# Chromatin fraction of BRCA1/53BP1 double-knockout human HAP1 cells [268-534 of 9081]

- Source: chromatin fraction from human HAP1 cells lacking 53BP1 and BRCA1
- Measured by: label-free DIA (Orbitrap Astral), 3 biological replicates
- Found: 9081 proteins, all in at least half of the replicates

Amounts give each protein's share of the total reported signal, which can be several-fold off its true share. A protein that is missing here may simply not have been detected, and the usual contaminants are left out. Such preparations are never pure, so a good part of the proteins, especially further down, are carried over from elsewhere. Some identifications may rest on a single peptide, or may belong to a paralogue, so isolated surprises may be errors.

268. ADP-ribosylation factor 1 (ARF1/ARF3) [P84077] — 0.056%, annotated in: Golgi and synapse
269. U6 snRNA-associated Sm-like protein LSm4 (LSM4) [Q9Y4Z0] — 0.056%, annotated in: nucleus
270. ATP synthase F(0) complex subunit f, mitochondrial (ATP5MF) [P56134] — 0.056%, annotated in: mitochondrion
271. Lupus La protein (SSB) [P05455] — 0.056%, annotated in: nucleus
272. Splicing factor 3A subunit 2 (SF3A2) [Q15428] — 0.055%, annotated in: nucleus
273. High mobility group protein HMG-I/HMG-Y (HMGA1) [P17096] — 0.055%, annotated in: nucleus and chromosome
274. Adenosylhomocysteinase (AHCY) [P23526] — 0.055%, annotated in: cytoplasm and melanosome
275. Glucose-6-phosphate isomerase (GPI) [P06744] — 0.055%, annotated in: cytoplasm and secreted
276. Structural maintenance of chromosomes protein 1A (SMC1A) [Q14683] — 0.055%, annotated in: nucleus and chromosome
277. Peroxiredoxin-4 (PRDX4/PRDX1) [Q13162] — 0.054%, annotated in: cytoplasm and endoplasmic reticulum
278. MARCKS-related protein (MARCKSL1) [P49006] — 0.054%, annotated in: cytoplasm and cytoskeleton
279. Stress-induced-phosphoprotein 1 (STIP1) [P31948] — 0.053%, annotated in: cytoplasm and nucleus
280. KH domain-containing, RNA-binding, signal transduction-associated protein 1 (KHDRBS1) [Q07666] — 0.053%, annotated in: nucleus and cytoplasm
281. Ras-related protein Rab-8A (RAB8A/RAB1A/RAB8B/…) [P61006] — 0.053%, annotated in: cell membrane and Golgi
282. Ornithine aminotransferase, mitochondrial (OAT) [P04181] — 0.053%, annotated in: mitochondrion
283. Serpin H1 (SERPINH1) [P50454] — 0.052%, annotated in: endoplasmic reticulum
284. Signal peptidase complex catalytic subunit SEC11A (SEC11A) [P67812] — 0.052%, annotated in: endoplasmic reticulum
285. Peroxiredoxin-6 (PRDX6) [P30041] — 0.052%, annotated in: cytoplasm and lysosome
286. Proteasome subunit alpha type-6 (PSMA6) [P60900] — 0.052%, annotated in: cytoplasm and nucleus
287. U2 snRNP-associated SURP motif-containing protein (U2SURP) [O15042] — 0.052%, annotated in: nucleus
288. Proliferating cell nuclear antigen (PCNA) [P12004] — 0.052%, annotated in: nucleus
289. Far upstream element-binding protein 1 (FUBP1) [Q96AE4] — 0.052%, annotated in: nucleus
290. Filamin-A (FLNA/FLNB/FLNC) [P21333] — 0.051%, annotated in: cytoplasm and cell cortex
291. Proteolipid protein 2 (PLP2) [Q04941] — 0.051%, annotated in: membrane
292. Mitochondrial import receptor subunit TOM22 homolog (TOMM22) [Q9NS69] — 0.051%, annotated in: mitochondrion
293. Spectrin beta chain, non-erythrocytic 1 (SPTBN1) [Q01082] — 0.051%, annotated in: cytoplasm and cytoskeleton
294. Ran GTPase-activating protein 1 (RANGAP1) [P46060] — 0.051%, annotated in: cytoplasm and nucleus
295. ATP synthase F(1) complex subunit gamma, mitochondrial (ATP5F1C) [P36542] — 0.05%, annotated in: mitochondrion
296. Ubiquitin carboxyl-terminal hydrolase isozyme L1 (UCHL1) [P09936] — 0.05%, annotated in: cytoplasm and endoplasmic reticulum
297. Neuroblast differentiation-associated protein AHNAK (AHNAK) [Q09666] — 0.05%, annotated in: nucleus
298. Structural maintenance of chromosomes protein 3 (SMC3) [Q9UQE7] — 0.05%, annotated in: nucleus and chromosome
299. Inosine-5'-monophosphate dehydrogenase 2 (IMPDH2) [P12268] — 0.05%, annotated in: cytoplasm and nucleus
300. Caprin-1 (CAPRIN1) [Q14444] — 0.05%, annotated in: cytoplasm and cytoplasmic ribonucleoprotein granule
301. Thioredoxin (TXN) [P10599] — 0.05%, annotated in: nucleus and cytoplasm
302. Sodium/potassium-transporting ATPase subunit beta-3 (ATP1B3) [P54709] — 0.049%, annotated in: apical cell membrane and basolateral cell membrane
303. Leucine-rich PPR motif-containing protein, mitochondrial (LRPPRC) [P42704] — 0.049%, annotated in: mitochondrion and nucleus
304. Cytochrome c oxidase subunit 2 (MT-CO2) [P00403] — 0.049%, annotated in: mitochondrion
305. RNA-binding protein 4 (RBM4/RBM4B) [Q9BWF3] — 0.049%, annotated in: nucleus and nucleolus
306. Pyruvate dehydrogenase E1 component subunit alpha, somatic form, mitochondrial (PDHA1) [P08559] — 0.049%, annotated in: mitochondrion
307. Hydroxyacyl-coenzyme A dehydrogenase, mitochondrial (HADH) [Q16836] — 0.049%, annotated in: mitochondrion
308. Calreticulin (CALR) [P27797] — 0.049%, annotated in: endoplasmic reticulum and cytoplasm
309. Trifunctional enzyme subunit alpha, mitochondrial (HADHA) [P40939] — 0.048%, annotated in: mitochondrion
310. Acidic leucine-rich nuclear phosphoprotein 32 family member A (ANP32A) [P39687] — 0.048%, annotated in: nucleus and cytoplasm
311. Enoyl-CoA hydratase, mitochondrial (ECHS1) [P30084] — 0.048%, annotated in: mitochondrion
312. Probable ATP-dependent RNA helicase DDX17 (DDX17) [Q92841] — 0.048%, annotated in: nucleus and nucleolus
313. ATP synthase F(1) complex subunit delta, mitochondrial (ATP5F1D) [P30049] — 0.048%, annotated in: mitochondrion
314. E3 ubiquitin-protein ligase UHRF1 (UHRF1) [Q96T88] — 0.048%, annotated in: nucleus
315. ATP-dependent RNA helicase DDX3X (DDX3X/DDX3Y) [O00571] — 0.047%, annotated in: cell membrane and nucleus
316. Ras-related protein Rab-2A (RAB2A) [P61019] — 0.047%, annotated in: endoplasmic reticulum and melanosome
317. Band 4.1-like protein 2 (EPB41L2) [O43491] — 0.047%, annotated in: cytoplasm and cytoskeleton
318. Splicing factor 3B subunit 6 (SF3B6) [Q9Y3B4] — 0.047%, annotated in: nucleus
319. Non-selective voltage-gated ion channel VDAC3 (VDAC3) [Q9Y277] — 0.047%, annotated in: mitochondrion and membrane
320. Serine/arginine-rich splicing factor 9 (SRSF9) [Q13242] — 0.046%, annotated in: nucleus
321. T-complex protein 1 subunit zeta (CCT6A) [P40227] — 0.046%, annotated in: cytoplasm
322. Acyl-CoA 6-desaturase (FADS2) [O95864] — 0.046%, annotated in: endoplasmic reticulum
323. T-complex protein 1 subunit epsilon (CCT5) [P48643] — 0.045%, annotated in: cytoplasm and cytoskeleton
324. Ran-specific GTPase-activating protein (RANBP1) [P43487] — 0.045%
325. Signal peptidase complex subunit 2 (SPCS2) [Q15005] — 0.045%, annotated in: endoplasmic reticulum
326. Large ribosomal subunit protein eL27 (RPL27) [P61353] — 0.045%, annotated in: cytoplasm and cytosol
327. Microtubule-associated protein 4 (MAP4) [P27816] — 0.045%, annotated in: cytoplasm and cytoskeleton
328. Importin-5 (IPO5/RANBP6) [O00410] — 0.044%, annotated in: cytoplasm and nucleus
329. Hsc70-interacting protein (ST13/ST13P4) [P50502] — 0.044%, annotated in: cytoplasm
330. RuvB-like 1 (RUVBL1) [Q9Y265] — 0.044%, annotated in: nucleus and nucleoplasm
331. Double-strand-break repair protein rad21 homolog (RAD21) [O60216] — 0.044%, annotated in: nucleus and chromosome
332. ATP-dependent RNA helicase DHX8 (DHX8/DHX15/DHX16) [Q14562] — 0.044%, annotated in: nucleus
333. F-actin-capping protein subunit alpha-1 (CAPZA1/CAPZA2) [P52907] — 0.044%, annotated in: cytoplasm and cytoskeleton
334. SERPINE1 mRNA-binding protein 1 (SERBP1) [Q8NC51] — 0.044%, annotated in: cytoplasm and nucleus
335. Peptidyl-prolyl cis-trans isomerase E (PPIE/PPIF) [Q9UNP9] — 0.043%, annotated in: nucleus
336. Vesicle-trafficking protein SEC22b (SEC22B) [O75396] — 0.043%, annotated in: endoplasmic reticulum and Golgi
337. 3-ketoacyl-CoA thiolase, mitochondrial (ACAA2) [P42765] — 0.043%, annotated in: mitochondrion
338. Tyrosine-protein phosphatase non-receptor type 1 (PTPN1) [P18031] — 0.043%, annotated in: endoplasmic reticulum
339. Ezrin (EZR) [P15311] — 0.043%, annotated in: apical cell membrane and cell projection
340. Large ribosomal subunit protein uL1 (RPL10A) [P62906] — 0.043%, annotated in: cytoplasm
341. mRNA export factor RAE1 (RAE1) [P78406] — 0.043%, annotated in: cytoplasm and nucleus
342. Centromere protein V (CENPV) [Q7Z7K6] — 0.042%, annotated in: chromosome and centromere
343. Nuclear pore membrane glycoprotein 210 (NUP210) [Q8TEM1] — 0.042%, annotated in: nucleus and nuclear pore complex
344. Nucleolar protein 56 (NOP56) [O00567] — 0.042%, annotated in: nucleus and nucleolus
345. REST corepressor 2 (RCOR2/RBMX/RBMXL1) [Q8IZ40] — 0.042%, annotated in: nucleus
346. Aconitate hydratase, mitochondrial (ACO2) [Q99798] — 0.042%, annotated in: mitochondrion
347. T-complex protein 1 subunit eta (CCT7) [Q99832] — 0.041%, annotated in: cytoplasm
348. Large ribosomal subunit protein P2 (RPLP2) [P05387] — 0.041%
349. Bifunctional phosphoribosylaminoimidazole carboxylase/phosphoribosylaminoimidazole succinocarboxamide synthetase (PAICS) [P22234] — 0.041%
350. Sterol O-acyltransferase 1 (SOAT1) [P35610] — 0.041%, annotated in: endoplasmic reticulum
351. NADH dehydrogenase [ubiquinone] 1 alpha subcomplex subunit 8 (NDUFA8) [P51970] — 0.041%, annotated in: mitochondrion
352. SWI/SNF-related matrix-associated actin-dependent regulator of chromatin subfamily A member 5 (SMARCA5/SMARCA1) [O60264] — 0.041%, annotated in: nucleus and chromosome
353. Large ribosomal subunit protein uL5 (RPL11) [P62913] — 0.04%, annotated in: nucleus and nucleolus
354. Small ribosomal subunit protein uS11 (RPS14) [P62263] — 0.04%, annotated in: cytoplasm and nucleus
355. Small ribosomal subunit protein eS25 (RPS25) [P62851] — 0.04%, annotated in: cytoplasm
356. Small ribosomal subunit protein uS9 (RPS16) [P62249] — 0.04%, annotated in: cytoplasm and nucleus
357. Splicing factor C9orf78 (C9orf78) [Q9NZ63] — 0.04%, annotated in: nucleus and chromosome
358. U5 small nuclear ribonucleoprotein 40 kDa protein (SNRNP40) [Q96DI7] — 0.04%, annotated in: nucleus
359. Translationally-controlled tumor protein (TPT1) [P13693] — 0.04%, annotated in: cytoplasm
360. Ribosomal L1 domain-containing protein 1 (RSL1D1) [O76021] — 0.039%, annotated in: nucleus and nucleolus
361. Rho GDP-dissociation inhibitor 1 (ARHGDIA) [P52565] — 0.039%, annotated in: cytoplasm
362. Heterogeneous nuclear ribonucleoprotein R (HNRNPR) [O43390] — 0.039%, annotated in: nucleus and microsome
363. Ras-related protein Rab-2B (RAB2B/RAB2A) [Q8WUD1] — 0.039%, annotated in: cell membrane and endoplasmic reticulum
364. Reticulon-3 (RTN3) [O95197] — 0.039%, annotated in: endoplasmic reticulum and Golgi
365. Serine/arginine-rich splicing factor 5 (SRSF5) [Q13243] — 0.039%, annotated in: nucleus
366. Histone deacetylase 1 (HDAC1) [Q13547] — 0.038%, annotated in: nucleus
367. Nuclear pore complex protein Nup98-Nup96 (NUP98) [P52948] — 0.038%, annotated in: nucleus and nuclear pore complex
368. Poly [ADP-ribose] polymerase 1 (PARP1) [P09874] — 0.038%, annotated in: chromosome and nucleus
369. Rho-related GTP-binding protein RhoC (RHOC/RHOA) [P08134] — 0.038%, annotated in: cell membrane and cleavage furrow
370. SNW domain-containing protein 1 (SNW1) [Q13573] — 0.038%, annotated in: nucleus
371. Cytochrome b-c1 complex subunit 2, mitochondrial (UQCRC2) [P22695] — 0.038%, annotated in: mitochondrion
372. Glutamine amidotransferase-like class 1 domain-containing protein 3, mitochondrial (GATD3) [P0DPI2] — 0.038%, annotated in: mitochondrion
373. Actin, alpha skeletal muscle (ACTA1/ACTG2/ACTC1) [P68133] — 0.038%, annotated in: cytoplasm and cytoskeleton
374. NHP2-like protein 1 (SNU13) [P55769] — 0.038%, annotated in: nucleus and nucleolus
375. Nuclear mitotic apparatus protein 1 (NUMA1) [Q14980] — 0.038%, annotated in: nucleus and nucleoplasm
376. Coronin-1C (CORO1C) [Q9ULV4] — 0.038%, annotated in: cell membrane and cell projection
377. Small nuclear ribonucleoprotein E (SNRPE) [P62304] — 0.038%, annotated in: cytoplasm and cytosol
378. PHD finger-like domain-containing protein 5A (PHF5A) [Q7RTV0] — 0.038%, annotated in: nucleus
379. Nucleolar and coiled-body phosphoprotein 1 (NOLC1) [Q14978] — 0.038%, annotated in: nucleus and nucleolus
380. Parkinson disease protein 7 (PARK7) [Q99497] — 0.038%, annotated in: cell membrane and cytoplasm
381. RNA-binding protein with serine-rich domain 1 (RNPS1) [Q15287] — 0.038%, annotated in: nucleus and cytoplasm
382. Small ubiquitin-related modifier 5 (SUMO1P1/SUMO1) [G2XKQ0] — 0.038%, annotated in: nucleus
383. Proteasome subunit alpha type-7 (PSMA7/PSMA8) [O14818] — 0.038%, annotated in: cytoplasm and nucleus
384. Phosphatidylethanolamine-binding protein 1 (PEBP1) [P30086] — 0.038%, annotated in: cytoplasm
385. Chromodomain-helicase-DNA-binding protein 4 (CHD4) [Q14839] — 0.038%, annotated in: nucleus and cytoplasm
386. Protein disulfide-isomerase A6 (PDIA6) [Q15084] — 0.038%, annotated in: endoplasmic reticulum and cell membrane
387. Flap endonuclease 1 (FEN1) [P39748] — 0.038%, annotated in: nucleus and nucleolus
388. Dolichyl-diphosphooligosaccharide--protein glycosyltransferase subunit STT3A (STT3A) [P46977] — 0.038%, annotated in: endoplasmic reticulum
389. High mobility group protein B2 (HMGB2) [P26583] — 0.038%, annotated in: nucleus and chromosome
390. Transaldolase (TALDO1) [P37837] — 0.037%, annotated in: nucleus and cytoplasm
391. Fatty acid synthase (FASN) [P49327] — 0.037%, annotated in: cytoplasm and melanosome
392. Isocitrate dehydrogenase [NADP], mitochondrial (IDH2) [P48735] — 0.037%, annotated in: mitochondrion
393. Transcription factor BTF3 (BTF3) [P20290] — 0.037%, annotated in: cytoplasm and nucleus
394. Guanine nucleotide-binding protein subunit beta-4 (GNB4/GNB2/GNB1/…) [Q9HAV0] — 0.037%
395. Mitochondrial import receptor subunit TOM40 homolog (TOMM40) [O96008] — 0.037%, annotated in: mitochondrion
396. DBIRD complex subunit ZNF326 (ZNF326) [Q5BKZ1] — 0.036%, annotated in: nucleus
397. FACT complex subunit SSRP1 (SSRP1) [Q08945] — 0.036%, annotated in: nucleus and nucleolus
398. Prelamin-A/C (LMNA) [P02545] — 0.036%, annotated in: nucleus and nucleoplasm
399. Metastasis-associated protein MTA2 (MTA2) [O94776] — 0.036%, annotated in: nucleus
400. High mobility group protein B3 (HMGB3) [O15347] — 0.036%, annotated in: nucleus and chromosome
401. Small ubiquitin-related modifier 2 (SUMO2) [P61956] — 0.036%, annotated in: nucleus and pml body
402. ADP/ATP translocase 3 (SLC25A6/SLC25A4) [P12236] — 0.036%, annotated in: mitochondrion and membrane
403. Myristoylated alanine-rich C-kinase substrate (MARCKS) [P29966] — 0.036%, annotated in: cell membrane and cytoplasm
404. Nuclear pore complex protein Nup50 (NUP50) [Q9UKX7] — 0.035%, annotated in: nucleus and nuclear pore complex
405. T-complex protein 1 subunit alpha (TCP1) [P17987] — 0.035%, annotated in: cytoplasm and cytosol
406. Nucleosome assembly protein 1-like 4 (NAP1L4/NAP1L1) [Q99733] — 0.035%, annotated in: nucleus and cytoplasm
407. ATP-dependent RNA helicase DDX1 (DDX1) [Q92499] — 0.035%, annotated in: nucleus and cytoplasm
408. Nestin (NES) [P48681] — 0.035%
409. Staphylococcal nuclease domain-containing protein 1 (SND1) [Q7KZF4] — 0.035%, annotated in: cytoplasm and nucleus
410. CDGSH iron-sulfur domain-containing protein 1 (CISD1) [Q9NZ45] — 0.035%, annotated in: mitochondrion
411. Apoptotic chromatin condensation inducer in the nucleus (ACIN1) [Q9UKV3] — 0.035%, annotated in: nucleus and nucleoplasm
412. Chromobox protein homolog 1 (CBX1) [P83916] — 0.035%, annotated in: nucleus
413. Proteasome subunit alpha type-5 (PSMA5) [P28066] — 0.035%, annotated in: cytoplasm and nucleus
414. NADH-cytochrome b5 reductase 3 (CYB5R3) [P00387] — 0.035%, annotated in: endoplasmic reticulum and mitochondrion
415. Large ribosomal subunit protein uL23 (RPL23A) [P62750] — 0.035%, annotated in: cytoplasm and nucleus
416. Non-histone chromosomal protein HMG-14 (HMGN1) [P05114] — 0.034%, annotated in: nucleus and cytoplasm
417. Small ribosomal subunit protein eS7 (RPS7) [P62081] — 0.034%, annotated in: cytoplasm and cytoskeleton
418. Poly(U)-binding-splicing factor PUF60 (PUF60) [Q9UHX1] — 0.034%, annotated in: nucleus
419. Serine/threonine-protein phosphatase PGAM5, mitochondrial (PGAM5) [Q96HS1] — 0.034%, annotated in: mitochondrion
420. Protein transport protein Sec61 subunit alpha isoform 1 (SEC61A1) [P61619] — 0.034%, annotated in: endoplasmic reticulum
421. Small ribosomal subunit protein uS8 (RPS15A) [P62244] — 0.034%, annotated in: cytoplasm and nucleus
422. Cytochrome c1, heme protein, mitochondrial (CYC1) [P08574] — 0.034%, annotated in: mitochondrion
423. DAZ-associated protein 1 (DAZAP1) [Q96EP5] — 0.034%, annotated in: cytoplasm and nucleus
424. E3 SUMO-protein ligase RanBP2 (RANBP2/RGPD5/RGPD8/…) [P49792] — 0.034%, annotated in: nucleus and nuclear pore complex
425. Myb-binding protein 1A (MYBBP1A) [Q9BQG0] — 0.034%, annotated in: cytoplasm and nucleus
426. AP-2 complex subunit beta (AP2B1/AP1B1) [P63010] — 0.034%, annotated in: cell membrane and membrane
427. Ras-related protein Rab-1B (RAB1B) [Q9H0U4] — 0.034%, annotated in: cytoplasm and membrane
428. Histone-binding protein RBBP4 (RBBP4) [Q09028] — 0.034%, annotated in: nucleus and chromosome
429. Small COPII coat GTPase SAR1A (SAR1A/SAR1B) [Q9NR31] — 0.034%, annotated in: endoplasmic reticulum and Golgi
430. Small ribosomal subunit protein mS34 (MRPS34) [P82930] — 0.033%, annotated in: mitochondrion
431. Myosin light chain 6B (MYL6B/MYL6) [P14649] — 0.033%
432. RNA-splicing ligase RtcB homolog (RTCB) [Q9Y3I0] — 0.033%, annotated in: nucleus and cytoplasm
433. Glutamate dehydrogenase 2, mitochondrial (GLUD2/GLUD1) [P49448] — 0.033%, annotated in: mitochondrion
434. DnaJ homolog subfamily A member 1 (DNAJA1) [P31689] — 0.033%, annotated in: membrane and cytoplasm
435. Protein cornichon homolog 4 (CNIH4) [Q9P003] — 0.033%, annotated in: membrane and endoplasmic reticulum
436. Transmembrane emp24 domain-containing protein 9 (TMED9) [Q9BVK6] — 0.033%, annotated in: endoplasmic reticulum and Golgi
437. Protein arginine N-methyltransferase 1 (PRMT1) [Q99873] — 0.033%, annotated in: nucleus and nucleoplasm
438. Calcyclin-binding protein (CACYBP) [Q9HB71] — 0.033%, annotated in: nucleus and cytoplasm
439. Signal peptidase complex subunit 3 (SPCS3) [P61009] — 0.033%, annotated in: endoplasmic reticulum
440. HLA class I histocompatibility antigen, C alpha chain (HLA-C) [P10321] — 0.033%, annotated in: cell membrane and endoplasmic reticulum
441. Small ribosomal subunit protein uS10 (RPS20) [P60866] — 0.032%, annotated in: cytoplasm
442. Very-long-chain enoyl-CoA reductase (TECR) [Q9NZ01] — 0.032%, annotated in: endoplasmic reticulum
443. Myosin-9 (MYH9/MYH10) [P35579] — 0.032%, annotated in: cytoplasm and cytoskeleton
444. Fascin (FSCN1) [Q16658] — 0.032%, annotated in: cytoplasm and cytosol
445. Inorganic pyrophosphatase 2, mitochondrial (PPA2) [Q9H2U2] — 0.032%, annotated in: mitochondrion
446. RNA-binding protein 39 (RBM39) [Q14498] — 0.032%, annotated in: nucleus
447. Centromere protein F (CENPF) [P49454] — 0.032%, annotated in: cytoplasm and perinuclear region
448. S-phase kinase-associated protein 1 (SKP1) [P63208] — 0.031%
449. Signal recognition particle receptor subunit beta (SRPRB) [Q9Y5M8] — 0.031%, annotated in: endoplasmic reticulum
450. Paraspeckle component 1 (PSPC1) [Q8WXF1] — 0.031%, annotated in: nucleus and nucleolus
451. Proliferation marker protein Ki-67 (MKI67) [P46013] — 0.031%, annotated in: chromosome and nucleus
452. Sec1 family domain-containing protein 1 (SCFD1) [Q8WVM8] — 0.031%, annotated in: cytoplasm and endoplasmic reticulum
453. Protein BUD31 homolog (BUD31) [P41223] — 0.031%, annotated in: nucleus
454. RNA-binding protein 25 (RBM25) [P49756] — 0.031%, annotated in: nucleus and cytoplasm
455. D-3-phosphoglycerate dehydrogenase (PHGDH) [O43175] — 0.031%
456. WD repeat-containing protein 1 (WDR1) [O75083] — 0.031%, annotated in: cytoplasm and cytoskeleton
457. Alpha-actinin-1 (ACTN1) [P12814] — 0.031%, annotated in: cytoplasm and cytoskeleton
458. 14-3-3 protein eta (YWHAH) [Q04917] — 0.031%
459. Isocitrate dehydrogenase [NAD] subunit beta, mitochondrial (IDH3B) [O43837] — 0.03%, annotated in: mitochondrion
460. Non-histone chromosomal protein HMG-17 (HMGN2) [P05204] — 0.03%, annotated in: nucleus and cytoplasm
461. Protein disulfide-isomerase (P4HB) [P07237] — 0.03%, annotated in: endoplasmic reticulum and melanosome
462. Nuclear RNA export factor 1 (NXF1) [Q9UBU9] — 0.03%, annotated in: nucleus and nucleoplasm
463. Small ribosomal subunit protein eS28 (RPS28) [P62857] — 0.03%, annotated in: cytoplasm and cytosol
464. Dihydropyrimidinase-related protein 2 (DPYSL2) [Q16555] — 0.03%, annotated in: cytoplasm and cytosol
465. CAAX prenyl protease 1 homolog (ZMPSTE24) [O75844] — 0.03%, annotated in: endoplasmic reticulum and nucleus
466. Histone H3-7 (H3-7/H3C1/H3-4/…) [Q5TEC6] — 0.03%, annotated in: nucleus and chromosome
467. Heme oxygenase 2 (HMOX2) [P30519] — 0.03%, annotated in: microsome membrane and endoplasmic reticulum
468. Monocarboxylate transporter 1 (SLC16A1) [P53985] — 0.03%, annotated in: cell membrane and basolateral cell membrane
469. Serine/threonine-protein phosphatase PP1-alpha catalytic subunit (PPP1CA) [P62136] — 0.03%, annotated in: cytoplasm and nucleus
470. Myosin light polypeptide 6 (MYL6) [P60660] — 0.03%
471. Replication protein A 14 kDa subunit (RPA3) [P35244] — 0.03%, annotated in: nucleus
472. Far upstream element-binding protein 3 (FUBP3) [Q96I24] — 0.03%, annotated in: nucleus
473. Exportin-1 (XPO1) [O14980] — 0.03%, annotated in: cytoplasm and nucleus
474. mRNA turnover protein 4 homolog (MRTO4) [Q9UKD2] — 0.03%, annotated in: nucleus and nucleolus
475. ER membrane protein complex subunit 1 (EMC1) [Q8N766] — 0.029%, annotated in: endoplasmic reticulum
476. Small ribosomal subunit protein uS3 (RPS3) [P23396] — 0.029%, annotated in: cytoplasm and nucleus
477. HLA class I histocompatibility antigen, alpha chain E (HLA-E/HLA-B/HLA-A/…) [P13747] — 0.029%, annotated in: cell membrane and Golgi
478. Transformer-2 protein homolog beta (TRA2B) [P62995] — 0.029%, annotated in: nucleus
479. Adipocyte plasma membrane-associated protein (APMAP) [Q9HDC9] — 0.029%, annotated in: membrane
480. Mitochondrial import receptor subunit TOM70 (TOMM70) [O94826] — 0.029%, annotated in: mitochondrion
481. Enhancer of mRNA-decapping protein 4 (EDC4) [Q6P2E9] — 0.029%, annotated in: cytoplasm and p-body
482. BET1-like protein (BET1L) [Q9NYM9] — 0.029%, annotated in: Golgi
483. Chloride intracellular channel protein 1 (CLIC1) [O00299] — 0.029%, annotated in: nucleus and cytoplasm
484. Mitochondrial proton/calcium exchanger protein (LETM1) [O95202] — 0.029%, annotated in: mitochondrion
485. Peptidyl-prolyl cis-trans isomerase A-like 4A (PPIAL4A/PPIA/PPIAL4H/…) [Q9Y536] — 0.029%, annotated in: cytoplasm
486. Inhibitor of nuclear factor kappa-B kinase-interacting protein (IKBIP) [Q70UQ0] — 0.029%, annotated in: endoplasmic reticulum
487. Large neutral amino acids transporter small subunit 1 (SLC7A5) [Q01650] — 0.029%, annotated in: apical cell membrane and cell membrane
488. Serine/arginine-rich splicing factor 10 (SRSF10) [O75494] — 0.029%, annotated in: nucleus and cytoplasm
489. BAG family molecular chaperone regulator 2 (BAG2) [O95816] — 0.029%
490. Prostaglandin F2 receptor negative regulator (PTGFRN) [Q9P2B2] — 0.029%, annotated in: endoplasmic reticulum and Golgi
491. Bifunctional purine biosynthesis protein ATIC (ATIC) [P31939] — 0.029%, annotated in: cytoplasm and cytosol
492. RNA-binding protein FXR1 (FXR1/FXR2/FMR1) [P51114] — 0.029%, annotated in: cytoplasm and cytoplasmic ribonucleoprotein granule
493. Brain acid soluble protein 1 (BASP1) [P80723] — 0.029%, annotated in: cell membrane and cell projection
494. Trifunctional enzyme subunit beta, mitochondrial (HADHB) [P55084] — 0.028%, annotated in: mitochondrion and endoplasmic reticulum
495. Protein transport protein Sec61 subunit beta (SEC61B) [P60468] — 0.028%, annotated in: endoplasmic reticulum
496. FACT complex subunit SPT16 (SUPT16H) [Q9Y5B9] — 0.028%, annotated in: nucleus and chromosome
497. Nucleoporin SEH1 (SEH1L) [Q96EE3] — 0.028%, annotated in: chromosome and centromere
498. ATP synthase peripheral stalk subunit b, mitochondrial (ATP5PB) [P24539] — 0.028%, annotated in: mitochondrion
499. Transgelin-2 (TAGLN2) [P37802] — 0.028%
500. Integrin beta-1 (ITGB1) [P05556] — 0.028%, annotated in: cell membrane and cell projection
501. Aspartate--tRNA ligase, cytoplasmic (DARS1) [P14868] — 0.028%, annotated in: cytoplasm and cytosol
502. Ubiquitin-conjugating enzyme E2 N (UBE2N/UBE2NL) [P61088] — 0.028%, annotated in: nucleus and cytoplasm
503. Nuclear pore complex protein Nup93 (NUP93) [Q8N1F7] — 0.028%, annotated in: nucleus and nuclear pore complex
504. Cohesin subunit SA-2 (STAG2/STAG1) [Q8N3U4] — 0.028%, annotated in: nucleus and chromosome
505. Regulation of nuclear pre-mRNA domain-containing protein 1A (RPRD1A) [Q96P16] — 0.028%, annotated in: nucleus
506. Large ribosomal subunit protein uL10 (RPLP0/RPLP0P6) [P05388] — 0.028%, annotated in: nucleus and cytoplasm
507. Serine/arginine-rich splicing factor 3 (SRSF3) [P84103] — 0.028%, annotated in: nucleus and cytoplasm
508. Chromosome alignment-maintaining phosphoprotein 1 (CHAMP1) [Q96JM3] — 0.028%, annotated in: nucleus and chromosome
509. Small ribosomal subunit protein eS8 (RPS8) [P62241] — 0.028%, annotated in: cytoplasm and membrane
510. RuvB-like 2 (RUVBL2) [Q9Y230] — 0.028%, annotated in: nucleus and nucleoplasm
511. Inorganic pyrophosphatase (PPA1) [Q15181] — 0.027%, annotated in: cytoplasm
512. Emerin (EMD) [P50402] — 0.027%, annotated in: nucleus
513. S-adenosylmethionine synthase isoform type-2 (MAT2A/MAT1A) [P31153] — 0.027%
514. Probable ATP-dependent RNA helicase DDX6 (DDX6) [P26196] — 0.027%, annotated in: cytoplasm and p-body
515. Histone deacetylase complex subunit SAP18 (SAP18) [O00422] — 0.027%, annotated in: nucleus and cytoplasm
516. Vacuolar protein sorting-associated protein 35 (VPS35) [Q96QK1] — 0.027%, annotated in: cytoplasm and membrane
517. 2-oxoglutarate dehydrogenase complex component E1 (OGDH) [Q02218] — 0.027%, annotated in: mitochondrion and nucleus
518. HLA class I histocompatibility antigen, A alpha chain (HLA-A/HLA-C) [P04439] — 0.027%, annotated in: cell membrane and endoplasmic reticulum
519. Adenylyl cyclase-associated protein 1 (CAP1) [Q01518] — 0.027%, annotated in: cell membrane
520. Nuclear cap-binding protein subunit 1 (NCBP1) [Q09161] — 0.027%, annotated in: nucleus and cytoplasm
521. SWI/SNF complex subunit SMARCC1 (SMARCC1) [Q92922] — 0.027%, annotated in: nucleus and cytoplasm
522. Small ribosomal subunit protein uS5 (RPS2) [P15880] — 0.027%, annotated in: cytoplasm and nucleus
523. Vesicle-associated membrane protein-associated protein A (VAPA) [Q9P0L0] — 0.027%, annotated in: endoplasmic reticulum and cell membrane
524. U1 small nuclear ribonucleoprotein C (SNRPC) [P09234] — 0.027%, annotated in: nucleus
525. Peptidyl-prolyl cis-trans isomerase-like 1 (PPIL1) [Q9Y3C6] — 0.027%, annotated in: nucleus
526. Small ribosomal subunit protein uS4 (RPS9) [P46781] — 0.027%, annotated in: cytoplasm and nucleus
527. Large ribosomal subunit protein P1 (RPLP1) [P05386] — 0.027%
528. Eukaryotic translation initiation factor 3 subunit B (EIF3B) [P55884] — 0.027%, annotated in: cytoplasm and stress granule
529. Tropomyosin alpha-3 chain (TPM3) [P06753] — 0.027%, annotated in: cytoplasm and cytoskeleton
530. Replication protein A 70 kDa DNA-binding subunit (RPA1) [P27694] — 0.027%, annotated in: nucleus and pml body
531. Isocitrate dehydrogenase [NAD] subunit gamma, mitochondrial (IDH3G) [P51553] — 0.027%, annotated in: mitochondrion
532. Microtubule-associated protein 1 light chain 3 beta 2 (MAP1LC3B2/MAP1LC3B) [A6NCE7] — 0.027%, annotated in: cytoplasmic vesicle and autophagosome membrane
533. Isocitrate dehydrogenase [NADP] cytoplasmic (IDH1/IDH2) [O75874] — 0.027%, annotated in: cytoplasm and cytosol
534. Sterol-4-alpha-carboxylate 3-dehydrogenase, decarboxylating (NSDHL) [Q15738] — 0.027%, annotated in: endoplasmic reticulum and lipid droplet